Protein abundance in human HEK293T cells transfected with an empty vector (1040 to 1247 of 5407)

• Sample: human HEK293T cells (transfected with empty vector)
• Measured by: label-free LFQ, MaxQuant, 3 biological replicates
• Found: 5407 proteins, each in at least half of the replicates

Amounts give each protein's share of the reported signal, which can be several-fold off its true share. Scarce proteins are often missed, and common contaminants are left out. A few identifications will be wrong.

Replication factor C subunit 5 (RFC5): 0.019%; Pre-mRNA-processing factor 40 homolog A (PRPF40A): 0.019%; Cytochrome c oxidase subunit 6B1 (COX6B1): 0.019%; Hexokinase-1 (HK1): 0.019%; Succinate dehydrogenase [ubiquinone] flavoprotein subunit, mitochondrial (SDHA): 0.019%; Thioredoxin reductase 1, cytoplasmic (TXNRD1): 0.019%; tRNA (uracil-5-)-methyltransferase homolog A (TRMT2A): 0.019%; U6 snRNA-associated Sm-like protein LSm6 (LSM6): 0.019%.
Nuclear cap-binding protein subunit 1 (NCBP1): 0.019%; Titin (TTN): 0.019%; Mitochondrial disaggregase (CLPB): 0.019%; Pyrroline-5-carboxylate reductase 1, mitochondrial (PYCR1): 0.019%; COP9 signalosome complex subunit 4 (COPS4): 0.019%; Isoleucine--tRNA ligase, mitochondrial (IARS2): 0.019%; Aldo-keto reductase family 1 member A1 (AKR1A1): 0.019%; Nicotinamide phosphoribosyltransferase (NAMPT): 0.019%.
RNA-binding protein 25 (RBM25): 0.019%; Cytoplasmic dynein 1 light intermediate chain 1 (DYNC1LI1): 0.019%; Ribosomal RNA processing protein 1 homolog B (RRP1B): 0.019%; AP-2 complex subunit beta (AP2B1): 0.019%; Pleiotropic regulator 1 (PLRG1): 0.019%; Glutamine--tRNA ligase (QARS1): 0.019%; Ubiquitin carboxyl-terminal hydrolase 5 (USP5): 0.019%; Maternal embryonic leucine zipper kinase (MELK): 0.019%.
Serpin B6 (SERPINB6): 0.019%; WW domain-binding protein 11 (WBP11): 0.019%; Zinc finger CCCH domain-containing protein 15 (ZC3H15): 0.019%; Prefoldin subunit 3 (VBP1): 0.019%; Nesprin-1 (SYNE1): 0.019%; Nuclear pore complex protein Nup93 (NUP93): 0.019%; ATP-dependent RNA helicase DDX51 (DDX51): 0.019%; DNA fragmentation factor subunit alpha (DFFA): 0.019%.
Phosphoprotein associated with glycosphingolipid-enriched microdomains 1 (PAG1): 0.019%; Trifunctional enzyme subunit beta, mitochondrial (HADHB): 0.019%; Ribosomal protein uL24-like (RPL26L1): 0.019%; Medium-chain specific acyl-CoA dehydrogenase, mitochondrial (ACADM): 0.019%; Fragile X messenger ribonucleoprotein 1 (FMR1): 0.019%; DNA topoisomerase 2-beta (TOP2B): 0.019%; Protein FAM136A (FAM136A): 0.019%; Diablo IAP-binding mitochondrial protein (DIABLO): 0.019%.
Histone deacetylase 2 (HDAC2): 0.018%; Chromodomain-helicase-DNA-binding protein 4 (CHD4): 0.018%; Serine/threonine-protein kinase 38-like (STK38L): 0.018%; Transcriptional repressor protein YY1 (YY1): 0.018%; Golgi reassembly-stacking protein 2 (GORASP2): 0.018%; DNA repair protein RAD50 (RAD50): 0.018%; Palmitoyl-protein thioesterase ABHD10, mitochondrial (ABHD10): 0.018%; Dihydrolipoyllysine-residue succinyltransferase component of 2-oxoglutarate dehydrogenase complex, mitochondrial (DLST): 0.018%.
Isochorismatase domain-containing protein 1 (ISOC1): 0.018%; Multifunctional methyltransferase subunit TRM112-like protein (TRMT112): 0.018%; DnaJ homolog subfamily C member 3 (DNAJC3): 0.018%; Alpha-aminoadipic semialdehyde dehydrogenase (ALDH7A1): 0.018%; 60S ribosome subunit biogenesis protein NIP7 homolog (NIP7): 0.018%; DNA-directed RNA polymerases I and III subunit RPAC1 (POLR1C): 0.018%; Methylosome subunit pICln (CLNS1A): 0.018%; Thioredoxin-like protein 1 (TXNL1): 0.018%.
Glucosamine-6-phosphate deaminase 1 (GNPDA1): 0.018%; 26S proteasome non-ATPase regulatory subunit 13 (PSMD13): 0.018%; Exosome complex component RRP40 (EXOSC3): 0.018%; Actin-like protein 6A (ACTL6A): 0.018%; 17S U2 SnRNP complex component HTATSF1 (HTATSF1): 0.018%; Cysteine--tRNA ligase, cytoplasmic (CARS1): 0.018%; Complex III assembly factor LYRM7 (LYRM7): 0.018%; Cell division cycle and apoptosis regulator protein 1 (CCAR1): 0.018%.
Calcium-binding and coiled-coil domain-containing protein 2 (CALCOCO2): 0.018%; Vesicle-trafficking protein SEC22b (SEC22B): 0.018%; Sorbitol dehydrogenase (SORD): 0.018%; DNA primase large subunit (PRIM2): 0.018%; Rotatin (RTTN): 0.018%; Glycogen debranching enzyme (AGL): 0.018%; E3 ubiquitin-protein ligase BRE1A (RNF20): 0.018%; WD repeat-containing protein 43 (WDR43): 0.018%.
Polyadenylate-binding protein 4 (PABPC4): 0.018%; NudC domain-containing protein 2 (NUDCD2): 0.018%; Vesicle-associated membrane protein-associated protein B/C (VAPB): 0.018%; Nuclear pore membrane glycoprotein 210 (NUP210): 0.018%; Survival motor neuron protein (SMN1): 0.018%; Ribonucleoside-diphosphate reductase large subunit (RRM1): 0.018%; Condensin complex subunit 2 (NCAPH): 0.018%; Mesencephalic astrocyte-derived neurotrophic factor (MANF): 0.018%.
S-adenosylhomocysteine hydrolase-like protein 1 (AHCYL1): 0.018%; Annexin A1 (ANXA1): 0.018%; Monofunctional C1-tetrahydrofolate synthase, mitochondrial (MTHFD1L): 0.018%; THO complex subunit 3 (THOC3): 0.018%; Nuclear inhibitor of protein phosphatase 1 (PPP1R8): 0.018%; N(G),N(G)-dimethylarginine dimethylaminohydrolase 1 (DDAH1): 0.018%; Delta(3,5)-Delta(2,4)-dienoyl-CoA isomerase, mitochondrial (ECH1): 0.018%; Methionine aminopeptidase 1 (METAP1): 0.018%.
L-aminoadipate-semialdehyde dehydrogenase-phosphopantetheinyl transferase (AASDHPPT): 0.018%; Interferon-related developmental regulator 1 (IFRD1): 0.018%; Small ribosomal subunit protein mS34 (MRPS34): 0.018%; RNA-binding protein 4 (RBM4): 0.018%; cAMP-dependent protein kinase catalytic subunit alpha (PRKACA): 0.018%; ERO1-like protein alpha (ERO1A): 0.018%; 2-iminobutanoate/2-iminopropanoate deaminase (RIDA): 0.018%; Rab11 family-interacting protein 1 (RAB11FIP1): 0.018%.
Prelamin-A/C (LMNA): 0.018%; Fascin (FSCN1): 0.018%; Glycine cleavage system H protein, mitochondrial (GCSH): 0.018%; Synapse-associated protein 1 (SYAP1): 0.018%; Thymidylate kinase (DTYMK): 0.018%; LRP chaperone MESD (MESD): 0.018%; Cytosolic acyl coenzyme A thioester hydrolase (ACOT7): 0.018%; Exosome complex component RRP41 (EXOSC4): 0.018%.
Proteasomal ubiquitin receptor ADRM1 (ADRM1): 0.018%; c-Myc-binding protein (MYCBP): 0.017%; Haloacid dehalogenase-like hydrolase domain-containing 5 (HDHD5): 0.017%; Ribosomal RNA small subunit methyltransferase NEP1 (EMG1): 0.017%; Exosome RNA helicase MTR4 (MTREX): 0.017%; Coatomer subunit epsilon (COPE): 0.017%; SWI/SNF complex subunit SMARCC1 (SMARCC1): 0.017%; Brefeldin A-inhibited guanine nucleotide-exchange protein 2 (ARFGEF2): 0.017%.
Protein pelota homolog (PELO): 0.017%; DBIRD complex subunit ZNF326 (ZNF326): 0.017%; Glycylpeptide N-tetradecanoyltransferase 1 (NMT1): 0.017%; Serine/threonine-protein kinase OSR1 (OXSR1): 0.017%; CUGBP Elav-like family member 1 (CELF1): 0.017%; 5'-3' exoribonuclease 2 (XRN2): 0.017%; Fatty acid CoA ligase Acsl3 (ACSL3): 0.017%; Guanine nucleotide-binding protein G(i) subunit alpha-2 (GNAI2): 0.017%.
Protein phosphatase 3 catalytic subunit alpha (PPP3CA): 0.017%; Signal recognition particle 19 kDa protein (SRP19): 0.017%; RNA-binding protein 3 (RBM3): 0.017%; Ubiquitin-like protein 4A (UBL4A): 0.017%; Septin-11 (SEPTIN11): 0.017%; Coatomer subunit zeta-1 (COPZ1): 0.017%; Gamma-glutamylcyclotransferase (GGCT): 0.017%; Signal recognition particle subunit SRP72 (SRP72): 0.017%.
Ubiquitin-like modifier-activating enzyme 6 (UBA6): 0.017%; BBSome complex member BBS7 (BBS7): 0.017%; Pre-rRNA-processing protein TSR1 homolog (TSR1): 0.017%; Cell adhesion molecule 1 (CADM1): 0.017%; General vesicular transport factor p115 (USO1): 0.017%; Protein transport protein Sec31A (SEC31A): 0.017%; ATP synthase F(0) complex subunit e, mitochondrial (ATP5ME): 0.017%; Large neutral amino acids transporter small subunit 1 (SLC7A5): 0.017%.
Eukaryotic initiation factor 4A-II (EIF4A2): 0.017%; Spermatid perinuclear RNA-binding protein (STRBP): 0.017%; 5'-nucleotidase domain-containing protein 1 (NT5DC1): 0.017%; U2 snRNP-associated SURP motif-containing protein (U2SURP): 0.017%; Twinfilin-2 (TWF2): 0.017%; Nucleolar protein 14 (NOP14): 0.017%; Structural maintenance of chromosomes protein 2 (SMC2): 0.017%; NADH dehydrogenase [ubiquinone] 1 alpha subcomplex assembly factor 2 (NDUFAF2): 0.017%.
Nuclear mitotic apparatus protein 1 (NUMA1): 0.017%; Peptidyl-prolyl cis-trans isomerase NIMA-interacting 1 (PIN1): 0.017%; ADP-ribosylation factor 5 (ARF5): 0.017%; Ribosomal RNA processing protein 1 homolog A (RRP1): 0.017%; Probable E3 ubiquitin-protein ligase HECTD4 (HECTD4): 0.017%; Cell cycle and apoptosis regulator protein 2 (CCAR2): 0.017%; Mitochondrial import inner membrane translocase subunit Tim9 (TIMM9): 0.017%; Cleavage and polyadenylation specificity factor subunit 7 (CPSF7): 0.017%.
Eukaryotic translation initiation factor 4 gamma 2 (EIF4G2): 0.017%; Arfaptin-1 (ARFIP1): 0.017%; 2',5'-phosphodiesterase 12 (PDE12): 0.017%; Endophilin-B1 (SH3GLB1): 0.017%; Kinesin-like protein KIF13B (KIF13B): 0.017%; Ribosome maturation protein SBDS (SBDS): 0.017%; Protein FAM50A (FAM50A): 0.017%; Histidine--tRNA ligase, cytoplasmic (HARS1): 0.017%.
Splicing factor 3B subunit 4 (SF3B4): 0.017%; Protein LSM14 homolog A (LSM14A): 0.016%; Unconventional myosin-VI (MYO6): 0.016%; SRSF protein kinase 1 (SRPK1): 0.016%; Mitochondrial carrier homolog 2 (MTCH2): 0.016%; Mannose-6-phosphate isomerase (MPI): 0.016%; Guanine nucleotide-binding protein G(I)/G(S)/G(T) subunit beta-1 (GNB1): 0.016%; Glia maturation factor beta (GMFB): 0.016%.
ATP-dependent Clp protease proteolytic subunit, mitochondrial (CLPP): 0.016%; Pescadillo homolog (PES1): 0.016%; Insulin-like growth factor 2 mRNA-binding protein 3 (IGF2BP3): 0.016%; Malectin (MLEC): 0.016%; Prolyl 4-hydroxylase subunit alpha-1 (P4HA1): 0.016%; Acireductone dioxygenase (ADI1): 0.016%; Calpain-2 catalytic subunit (CAPN2): 0.016%; CCAAT/enhancer-binding protein zeta (CEBPZ): 0.016%.
Nardilysin (NRDC): 0.016%; Huntingtin-interacting protein K (HYPK): 0.016%; Pre-mRNA-splicing regulator WTAP (WTAP): 0.016%; NEDD8-activating enzyme E1 regulatory subunit (NAE1): 0.016%; Heterogeneous nuclear ribonucleoprotein U-like protein 2 (HNRNPUL2): 0.016%; Calpain small subunit 1 (CAPNS1): 0.016%; Structural maintenance of chromosomes protein 3 (SMC3): 0.016%; Sterol-4-alpha-carboxylate 3-dehydrogenase, decarboxylating (NSDHL): 0.016%.
PHD finger-like domain-containing protein 5A (PHF5A): 0.016%; Mediator of DNA damage checkpoint protein 1 (MDC1): 0.016%; Cyclin-dependent kinase 12 (CDK12): 0.016%; V-type proton ATPase subunit B, brain isoform (ATP6V1B2): 0.016%; COP9 signalosome complex subunit 6 (COPS6): 0.016%; Actin-related protein 2/3 complex subunit 5 (ARPC5): 0.016%; Transmembrane emp24 domain-containing protein 7 (TMED7): 0.016%; U4/U6 small nuclear ribonucleoprotein Prp4 (PRPF4): 0.016%.
Oxysterol-binding protein 1 (OSBP): 0.016%; Exosome complex component RRP42 (EXOSC7): 0.016%; 5-hydroxymethyl-dUMP N-hydrolase (DNPH1): 0.016%; Cold shock domain-containing protein E1 (CSDE1): 0.016%; Peptidyl-prolyl cis-trans isomerase FKBP2 (FKBP2): 0.016%; Coactosin-like protein (COTL1): 0.016%; Isopentenyl-diphosphate Delta-isomerase 1 (IDI1): 0.016%; Pre-mRNA-splicing factor SPF27 (BCAS2): 0.016%.
Beta-centractin (ACTR1B): 0.016%; Succinate dehydrogenase [ubiquinone] iron-sulfur subunit, mitochondrial (SDHB): 0.016%; Leucine-rich repeat-containing protein 47 (LRRC47): 0.016%; NADH dehydrogenase [ubiquinone] 1 subunit C2 (NDUFC2/NDUFC2-KCTD14): 0.016%; Nucleoplasmin-3 (NPM3): 0.016%; Methionine adenosyltransferase 2 subunit beta (MAT2B): 0.016%; Ankycorbin (RAI14): 0.016%; FAS-associated factor 2 (FAF2): 0.016%.